trx1 – Thioredoxin-1 in Schizosaccharomyces pombe

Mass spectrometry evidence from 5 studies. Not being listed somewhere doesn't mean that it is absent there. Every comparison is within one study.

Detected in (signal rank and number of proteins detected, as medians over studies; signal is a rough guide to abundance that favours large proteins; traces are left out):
cultured cells — rank 150 of 1800 (4 studies, 87 to 300)

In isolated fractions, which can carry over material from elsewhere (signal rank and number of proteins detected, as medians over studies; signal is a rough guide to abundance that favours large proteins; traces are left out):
cultured cells, culture medium — rank 42 of 2800 (1 study)

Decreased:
fission yeast p41-nmt1:slp1 cells grown in EMM | thiamine (6 h, slp1 repression) vs 0 h | 1.6-fold (n=4)